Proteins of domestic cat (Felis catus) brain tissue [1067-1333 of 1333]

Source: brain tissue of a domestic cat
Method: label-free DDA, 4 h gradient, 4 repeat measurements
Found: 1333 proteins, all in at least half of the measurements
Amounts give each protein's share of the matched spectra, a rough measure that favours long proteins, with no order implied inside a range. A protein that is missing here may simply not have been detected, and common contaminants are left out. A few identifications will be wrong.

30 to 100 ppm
{"gene": "A0ABI7Y1N6", "protein_name": "Ig-like domain-containing protein"}
{"gene": "A0ABI7YUK7", "protein_name": "Histone H4"}
{"gene": "A0ABI7ZZK2", "protein_name": "Vinculin"}
{"gene": "A0ABI8A1V5", "protein_name": "40S ribosomal protein S15"}
{"gene": "A0ABI8A8H2", "protein_name": "Cytochrome b-c1 complex subunit 6"}
{"gene": "A0ABI8ABG1", "protein_name": "Small ribosomal subunit protein eS10"}
{"gene": "A0ABI8AI28", "protein_name": "HTH cro/C1-type domain-containing protein"}
{"gene": "AASDHPPT", "protein_name": "L-aminoadipate-semialdehyde dehydrogenase-phosphopantetheinyl transferase"}
{"gene": "ABHD14B", "protein_name": "Putative protein-lysine deacylase ABHD14B"}
{"gene": "ABR", "protein_name": "Active breakpoint cluster region-related protein"}
{"gene": "ACAD8", "protein_name": "Acyl-CoA dehydrogenase family member 8"}
{"gene": "ACE", "protein_name": "Angiotensin-converting enzyme"}
{"gene": "ACIN1", "protein_name": "SAP domain-containing protein"}
{"gene": "ACO1", "protein_name": "Iron-responsive element-binding protein 1"}
{"gene": "ACTR1B", "protein_name": "Actin related protein 1B"}
{"gene": "ACTR3B", "protein_name": "Actin related protein 3B"}
{"gene": "ADGRL3", "protein_name": "Adhesion G protein-coupled receptor L3"}
{"gene": "AGAP2", "protein_name": "ArfGAP with GTPase domain, ankyrin repeat and PH domain 2"}
{"gene": "AGFG1", "protein_name": "ArfGAP with FG repeats 1"}
{"gene": "AGRN", "protein_name": "Agrin"}
{"gene": "AHCYL2", "protein_name": "S-adenosyl-L-homocysteine hydrolase NAD binding domain-containing protein"}
{"gene": "AIP", "protein_name": "peptidylprolyl isomerase"}
{"gene": "AKT3", "protein_name": "non-specific serine/threonine protein kinase"}
{"gene": "ALCAM", "protein_name": "CD166 antigen"}
{"gene": "ALDH18A1", "protein_name": "Delta-1-pyrroline-5-carboxylate synthase"}
{"gene": "AP1B1", "protein_name": "AP complex subunit beta"}
{"gene": "APLP1", "protein_name": "Amyloid beta precursor like protein 1"}
{"gene": "APLP2", "protein_name": "Amyloid beta precursor like protein 2"}
{"gene": "APMAP", "protein_name": "Adipocyte plasma membrane-associated protein"}
{"gene": "APOO", "protein_name": "MICOS complex subunit"}
{"gene": "ARF5", "protein_name": "ADP ribosylation factor 5"}
{"gene": "ARFIP2", "protein_name": "AH domain-containing protein"}
{"gene": "ARHGAP32", "protein_name": "Rho GTPase activating protein 32"}
{"gene": "ARHGEF2", "protein_name": "Rho guanine nucleotide exchange factor 2"}
{"gene": "ARPP21", "protein_name": "cAMP regulated phosphoprotein 21"}
{"gene": "ASL", "protein_name": "Argininosuccinate lyase"}
{"gene": "ATAD3A", "protein_name": "AAA+ ATPase domain-containing protein"}
{"gene": "ATG3", "protein_name": "Ubiquitin-like-conjugating enzyme ATG3"}
{"gene": "ATP2A2", "protein_name": "Sarcoplasmic/endoplasmic reticulum calcium ATPase 2"}
{"gene": "BDH1", "protein_name": "D-beta-hydroxybutyrate dehydrogenase, mitochondrial"}
{"gene": "BTBD17", "protein_name": "BTB domain-containing protein"}
{"gene": "BTF3", "protein_name": "Transcription factor BTF3"}
{"gene": "BUB3", "protein_name": "BUB3 mitotic checkpoint protein"}
{"gene": "CADM3", "protein_name": "Ig-like domain-containing protein"}
{"gene": "CAMKK1", "protein_name": "calcium/calmodulin-dependent protein kinase"}
{"gene": "CAMKK2", "protein_name": "calcium/calmodulin-dependent protein kinase"}
{"gene": "CAMSAP2", "protein_name": "Calmodulin regulated spectrin associated protein family member 2"}
{"gene": "CARKD", "protein_name": "ATP-dependent (S)-NAD(P)H-hydrate dehydratase"}
{"gene": "CAST", "protein_name": "Calpastatin"}
{"gene": "CD38", "protein_name": "ADP-ribosyl cyclase/cyclic ADP-ribose hydrolase 1"}
{"gene": "CD47", "protein_name": "Leukocyte surface antigen CD47"}
{"gene": "CDC42", "protein_name": "Cell division control protein 42 homolog"}
{"gene": "CDH13", "protein_name": "Cadherin-13"}
{"gene": "CHMP5", "protein_name": "Charged multivesicular body protein 5"}
{"gene": "CHORDC1", "protein_name": "Cysteine and histidine-rich domain-containing protein 1"}
{"gene": "CIAPIN1", "protein_name": "Anamorsin"}
{"gene": "CIT", "protein_name": "Citron Rho-interacting kinase"}
{"gene": "CMBL", "protein_name": "Carboxymethylenebutenolidase homolog"}
{"gene": "CNTN2", "protein_name": "Contactin 2"}
{"gene": "COL12A1", "protein_name": "Collagen type XII alpha 1 chain"}
{"gene": "COL1A1", "protein_name": "Collagen type I alpha 1 chain"}
{"gene": "COPB1", "protein_name": "Coatomer subunit beta"}
{"gene": "COPS5", "protein_name": "MPN domain-containing protein"}
{"gene": "COPZ1", "protein_name": "Coatomer subunit zeta"}
{"gene": "CPSF6", "protein_name": "Cleavage and polyadenylation specificity factor subunit 6"}
{"gene": "CRABP1", "protein_name": "Cellular retinoic acid binding protein 1"}
{"gene": "CREG1", "protein_name": "Apolipoprotein D"}
{"gene": "CTNND1", "protein_name": "Catenin delta 1"}
{"gene": "CTNND2", "protein_name": "Catenin delta 2"}
{"gene": "CYFIP2", "protein_name": "Cytoplasmic FMR1-interacting protein"}
{"gene": "CYRIA", "protein_name": "CYRIA/CYRIB Rac1 binding domain-containing protein"}
{"gene": "DCLK2", "protein_name": "non-specific serine/threonine protein kinase"}
{"gene": "DLGAP1", "protein_name": "DLG associated protein 1"}
{"gene": "DLGAP2", "protein_name": "DLG associated protein 2"}
{"gene": "DNAJB11", "protein_name": "DnaJ homolog subfamily B member 11"}
{"gene": "DNAJB2", "protein_name": "J domain-containing protein"}
{"gene": "DNAJB4", "protein_name": "J domain-containing protein"}
{"gene": "DNM2", "protein_name": "dynamin GTPase"}
{"gene": "DPP10", "protein_name": "Dipeptidyl peptidase like 10"}
{"gene": "DPY30", "protein_name": "Protein dpy-30 homolog"}
{"gene": "DTNA", "protein_name": "ZZ-type domain-containing protein"}
{"gene": "DYNC1LI1", "protein_name": "Dynein light intermediate chain"}
{"gene": "EIF2S3", "protein_name": "protein-synthesizing GTPase"}
{"gene": "EIF3B", "protein_name": "Eukaryotic translation initiation factor 3 subunit B"}
{"gene": "EIF3I", "protein_name": "Eukaryotic translation initiation factor 3 subunit I"}
{"gene": "EIPR1", "protein_name": "EARP and GARP complex-interacting protein 1"}
{"gene": "EMC2", "protein_name": "ER membrane protein complex subunit 2"}
{"gene": "EPS15L1", "protein_name": "Epidermal growth factor receptor pathway substrate 15 like 1"}
{"gene": "FABP7", "protein_name": "Cytosolic fatty-acid binding proteins domain-containing protein"}
{"gene": "FARSA", "protein_name": "Phenylalanine--tRNA ligase alpha subunit"}
{"gene": "FARSB", "protein_name": "Phenylalanine--tRNA ligase beta subunit"}
{"gene": "FBXO41", "protein_name": "F-box protein 41"}
{"gene": "FLOT2", "protein_name": "Flotillin"}
{"gene": "FNTA", "protein_name": "Protein farnesyltransferase/geranylgeranyltransferase type-1 subunit alpha"}
{"gene": "G6PD", "protein_name": "Glucose-6-phosphate 1-dehydrogenase"}
{"gene": "GAD2", "protein_name": "Glutamate decarboxylase 2"}
{"gene": "GALK1", "protein_name": "Galactokinase 1"}
{"gene": "GAPDHS", "protein_name": "Glyceraldehyde-3-phosphate dehydrogenase"}
{"gene": "GC", "protein_name": "Vitamin D-binding protein"}
{"gene": "GCDH", "protein_name": "Glutaryl-CoA dehydrogenase, mitochondrial"}
{"gene": "GDAP1", "protein_name": "Ganglioside induced differentiation associated protein 1"}
{"gene": "GLTP", "protein_name": "Glycolipid transfer protein"}
{"gene": "GMPR2", "protein_name": "GMP reductase"}
{"gene": "GNL1", "protein_name": "Guanine nucleotide-binding protein-like 1"}
{"gene": "GPR158", "protein_name": "G-protein coupled receptors family 3 profile domain-containing protein"}
{"gene": "GPX4", "protein_name": "Glutathione peroxidase"}
{"gene": "GSTA4", "protein_name": "glutathione transferase"}
{"gene": "GSTK1", "protein_name": "DSBA-like thioredoxin domain-containing protein"}
{"gene": "GUCY1A2", "protein_name": "guanylate cyclase"}
{"gene": "HMGB1", "protein_name": "HMG box domain-containing protein"}
{"gene": "HNRNPA0", "protein_name": "RRM domain-containing protein"}
{"gene": "HNRNPAB", "protein_name": "RRM domain-containing protein"}
{"gene": "HPCAL1", "protein_name": "Hippocalcin-like protein 1"}
{"gene": "IARS2", "protein_name": "isoleucine--tRNA ligase"}
{"gene": "IDI1", "protein_name": "isopentenyl-diphosphate Delta-isomerase"}
{"gene": "ILF3", "protein_name": "Interleukin enhancer binding factor 3"}
{"gene": "INTS7", "protein_name": "Integrator complex subunit 7"}
{"gene": "IQSEC2", "protein_name": "SEC7 domain-containing protein"}
{"gene": "IRGQ", "protein_name": "IRG-type G domain-containing protein"}
{"gene": "ITGAV", "protein_name": "Integrin subunit alpha V"}
{"gene": "KIF3A", "protein_name": "Kinesin-like protein"}
{"gene": "KIF3B", "protein_name": "Kinesin-like protein"}
{"gene": "KRT222", "protein_name": "IF rod domain-containing protein"}
{"gene": "KTN1", "protein_name": "Ribosome receptor lysine/proline rich domain-containing protein"}
{"gene": "LAMTOR5", "protein_name": "Ragulator complex protein LAMTOR5"}
{"gene": "LGALS3BP", "protein_name": "Galectin-3-binding protein"}
{"gene": "LOC101090225", "protein_name": "Eukaryotic translation initiation factor 3 subunit C"}
{"gene": "LOC101099090", "protein_name": "Tubulin gamma chain"}
{"gene": "LSM8", "protein_name": "U6 snRNA-associated Sm-like protein LSm8"}
{"gene": "LTA4H", "protein_name": "Leukotriene A(4) hydrolase"}
{"gene": "LUM", "protein_name": "Lumican"}
{"gene": "LZIC", "protein_name": "Beta-catenin-interacting ICAT domain-containing protein"}
{"gene": "MAP2K4", "protein_name": "mitogen-activated protein kinase kinase"}
{"gene": "MAP6D1", "protein_name": "MAP6 domain containing 1"}
{"gene": "MAP7D1", "protein_name": "MAP7 domain containing 1"}
{"gene": "METTL26", "protein_name": "Methyltransferase-like 26"}
{"gene": "MGST3", "protein_name": "Microsomal glutathione S-transferase 3"}
{"gene": "MINK1", "protein_name": "non-specific serine/threonine protein kinase"}
{"gene": "MTAP", "protein_name": "S-methyl-5'-thioadenosine phosphorylase"}
{"gene": "MTCH2", "protein_name": "Mitochondrial carrier 2"}
{"gene": "MTCL3", "protein_name": "SOGA coiled-coil domain-containing protein"}
{"gene": "MTFR1L", "protein_name": "Mitochondrial fission regulator"}
{"gene": "MYH9", "protein_name": "Myosin-9"}
{"gene": "NDRG3", "protein_name": "N-myc downstream-regulated gene 3 protein"}
{"gene": "NECAB1", "protein_name": "N-terminal EF-hand calcium binding protein 1"}
{"gene": "NECAB2", "protein_name": "N-terminal EF-hand calcium binding protein 2"}
{"gene": "NENF", "protein_name": "Cytochrome b5 heme-binding domain-containing protein"}
{"gene": "NMRK1", "protein_name": "Complex I-ASHI"}
{"gene": "NNT", "protein_name": "proton-translocating NAD(P)(+) transhydrogenase"}
{"gene": "NOL3", "protein_name": "CARD domain-containing protein"}
{"gene": "NT5DC3", "protein_name": "5'-nucleotidase domain containing 3"}
{"gene": "NUDT16", "protein_name": "U8 snoRNA-decapping enzyme"}
{"gene": "NUDT5", "protein_name": "Nudix hydrolase domain-containing protein"}
{"gene": "OCIAD1", "protein_name": "OCIA domain-containing protein 1"}
{"gene": "OPALIN", "protein_name": "Opalin"}
{"gene": "OPCML", "protein_name": "Ig-like domain-containing protein"}
{"gene": "OPTN", "protein_name": "Optineurin"}
{"gene": "PABPC4", "protein_name": "Polyadenylate-binding protein"}
{"gene": "PAM", "protein_name": "Peptidylglycine alpha-amidating monooxygenase"}
{"gene": "PCBP2", "protein_name": "K Homology domain-containing protein"}
{"gene": "PCSK2", "protein_name": "Neuroendocrine convertase 2"}
{"gene": "PDE2A", "protein_name": "Phosphodiesterase"}
{"gene": "PDIA4", "protein_name": "Protein disulfide-isomerase"}
{"gene": "PFDN5", "protein_name": "Prefoldin subunit 5"}
{"gene": "PGM3", "protein_name": "Phosphoacetylglucosamine mutase"}
{"gene": "PICALM", "protein_name": "ENTH domain-containing protein"}
{"gene": "PIP4K2C", "protein_name": "Phosphatidylinositol 5-phosphate 4-kinase type-2 gamma"}
{"gene": "PIP5K1C", "protein_name": "PIPK domain-containing protein"}
{"gene": "PLXNA4", "protein_name": "Sema domain-containing protein"}
{"gene": "PPFIA2", "protein_name": "SAM domain-containing protein"}
{"gene": "PPOX", "protein_name": "Protoporphyrinogen oxidase"}
{"gene": "PPP1R2", "protein_name": "Protein phosphatase 1 regulatory inhibitor subunit 2"}
{"gene": "PRKAR1B", "protein_name": "Cyclic nucleotide-binding domain-containing protein"}
{"gene": "PRKCSH", "protein_name": "Glucosidase 2 subunit beta"}
{"gene": "PRX", "protein_name": "PDZ domain-containing protein"}
{"gene": "PSD3", "protein_name": "Pleckstrin and Sec7 domain containing 3"}
{"gene": "PSMB2", "protein_name": "Proteasome subunit beta"}
{"gene": "PSMD11", "protein_name": "PCI domain-containing protein"}
{"gene": "PSMD7", "protein_name": "MPN domain-containing protein"}
{"gene": "PTBP3", "protein_name": "RRM domain-containing protein"}
{"gene": "PTGES2", "protein_name": "Prostaglandin E synthase 2"}
{"gene": "PTGR2", "protein_name": "Prostaglandin reductase 2"}
{"gene": "PTPRS", "protein_name": "protein-tyrosine-phosphatase"}
{"gene": "PUDP", "protein_name": "Pseudouridine 5'-phosphatase"}
{"gene": "PUF60", "protein_name": "Poly(U)-binding-splicing factor PUF60"}
{"gene": "RAB11FIP5", "protein_name": "RAB11 family interacting protein 5"}
{"gene": "RAB41", "protein_name": "RAB6B, member RAS oncogene family"}
{"gene": "RAB5B", "protein_name": "RAB5B, member RAS oncogene family"}
{"gene": "RAC1", "protein_name": "Rac family small GTPase 1"}
{"gene": "RAPGEF2", "protein_name": "Rap guanine nucleotide exchange factor 2"}
{"gene": "RBBP9", "protein_name": "RB binding protein 9, serine hydrolase"}
{"gene": "RBM4B", "protein_name": "RNA binding motif protein 4B"}
{"gene": "RCN1", "protein_name": "EF-hand domain-containing protein"}
{"gene": "RDX", "protein_name": "FERM domain-containing protein"}
{"gene": "RMDN1", "protein_name": "Regulator of microtubule dynamics protein 1"}
{"gene": "ROCK2", "protein_name": "Rho-associated protein kinase 2"}
{"gene": "RPL12", "protein_name": "Large ribosomal subunit protein uL11"}
{"gene": "RPN1", "protein_name": "Dolichyl-diphosphooligosaccharide--protein glycosyltransferase subunit 1"}
{"gene": "RRAS", "protein_name": "RAS related"}
{"gene": "RSU1", "protein_name": "Disease resistance R13L4/SHOC-2-like LRR domain-containing protein"}
{"gene": "SAFB", "protein_name": "Scaffold attachment factor B"}
{"gene": "SAMM50", "protein_name": "POTRA domain-containing protein"}
{"gene": "SEC22B", "protein_name": "Vesicle-trafficking protein SEC22b"}
{"gene": "SEC23A", "protein_name": "Protein transport protein SEC23"}
{"gene": "SERPINA4", "protein_name": "Serpin domain-containing protein"}
{"gene": "SERPINI1", "protein_name": "Serpin domain-containing protein"}
{"gene": "SF1", "protein_name": "Splicing factor 1"}
{"gene": "SF3A1", "protein_name": "Splicing factor 3a subunit 1"}
{"gene": "SF3A3", "protein_name": "Matrin-type domain-containing protein"}
{"gene": "SH3BGRL2", "protein_name": "SH3 domain binding glutamate rich protein like 2"}
{"gene": "SH3BGRL3", "protein_name": "SH3 domain-binding glutamic acid-rich-like protein 3"}
{"gene": "SH3GL1", "protein_name": "Endophilin-A2"}
{"gene": "SHANK2", "protein_name": "SH3 and multiple ankyrin repeat domains 2"}
{"gene": "SLC8A2", "protein_name": "Calx-beta domain-containing protein"}
{"gene": "SLK", "protein_name": "non-specific serine/threonine protein kinase"}
{"gene": "SMAP2", "protein_name": "Arf-GAP domain-containing protein"}
{"gene": "SNAP29", "protein_name": "Synaptosomal-associated protein 29"}
{"gene": "SND1", "protein_name": "Staphylococcal nuclease domain-containing protein"}
{"gene": "SNX1", "protein_name": "Sorting nexin-1"}
{"gene": "SNX30", "protein_name": "Sorting nexin-30"}
{"gene": "SNX4", "protein_name": "PX domain-containing protein"}
{"gene": "SORBS1", "protein_name": "Sorbin and SH3 domain containing 1"}
{"gene": "SORT1", "protein_name": "VPS10 domain-containing protein"}
{"gene": "SPAG9", "protein_name": "Sperm associated antigen 9"}
{"gene": "SPARCL1", "protein_name": "SPARC like 1"}
{"gene": "SRGAP2", "protein_name": "SLIT-ROBO Rho GTPase activating protein 2"}
{"gene": "STRN3", "protein_name": "Striatin N-terminal domain-containing protein"}
{"gene": "STX1A", "protein_name": "Syntaxin-1A"}
{"gene": "SYP", "protein_name": "Synaptophysin"}
{"gene": "SYT7", "protein_name": "Synaptotagmin 7"}
{"gene": "TARS1", "protein_name": "threonine--tRNA ligase"}
{"gene": "TFG", "protein_name": "PB1 domain-containing protein"}
{"gene": "TIMM44", "protein_name": "Mitochondrial import inner membrane translocase subunit TIM44"}
{"gene": "TINAGL1", "protein_name": "SMB domain-containing protein"}
{"gene": "TIPRL", "protein_name": "TIP41-like protein"}
{"gene": "TK2", "protein_name": "Deoxynucleoside kinase domain-containing protein"}
{"gene": "TNPO1", "protein_name": "Importin N-terminal domain-containing protein"}
{"gene": "TOMM40", "protein_name": "Translocase of outer mitochondrial membrane 40"}
{"gene": "TPD52L2", "protein_name": "TPD52 like 2"}
{"gene": "TPR", "protein_name": "Nucleoprotein TPR"}
{"gene": "TST", "protein_name": "Sulfurtransferase"}
{"gene": "TUBAL3", "protein_name": "Tubulin alpha chain"}
{"gene": "U2AF1", "protein_name": "U2 small nuclear RNA auxiliary factor 1"}
{"gene": "UBAP2L", "protein_name": "UBA domain-containing protein"}
{"gene": "UCHL3", "protein_name": "Ubiquitin carboxyl-terminal hydrolase"}
{"gene": "UFD1", "protein_name": "Ubiquitin recognition factor in ER associated degradation 1"}
{"gene": "UPF1", "protein_name": "Upf1 domain-containing protein"}
{"gene": "UQCRQ", "protein_name": "Cytochrome b-c1 complex subunit 8"}
{"gene": "USP7", "protein_name": "Ubiquitin carboxyl-terminal hydrolase 7"}
{"gene": "VAMP2", "protein_name": "V-SNARE coiled-coil homology domain-containing protein"}
{"gene": "VAPB", "protein_name": "MSP domain-containing protein"}
{"gene": "VARS1", "protein_name": "Valine--tRNA ligase"}
{"gene": "VPS4B", "protein_name": "vesicle-fusing ATPase"}
{"gene": "VTA1", "protein_name": "Vesicle trafficking 1"}
{"gene": "WDR44", "protein_name": "WD repeat-containing protein 44"}
{"gene": "WDR7", "protein_name": "WDR72-like alpha-solenoid domain-containing protein"}
{"gene": "WNK2", "protein_name": "non-specific serine/threonine protein kinase"}

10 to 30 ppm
{"symbol": "BOLA2", "description": "BolA family member 2"}
{"symbol": "CALD1", "description": "Caldesmon 1"}
{"symbol": "COMMD1", "description": "COMM domain-containing protein 1"}
{"symbol": "HSPA2", "description": "Heat shock protein family A (Hsp70) member 2"}
{"symbol": "MRI1", "description": "Methylthioribose-1-phosphate isomerase"}
{"symbol": "NGEF", "description": "Neuronal guanine nucleotide exchange factor"}
{"symbol": "PLBD2", "description": "Phospholipase B-like"}
{"symbol": "PSMD12", "description": "PCI domain-containing protein"}
{"symbol": "STAT1", "description": "Signal transducer and activator of transcription"}
{"symbol": "TTLL12", "description": "Tubulin--tyrosine ligase-like protein 12 SET-like domain-containing protein"}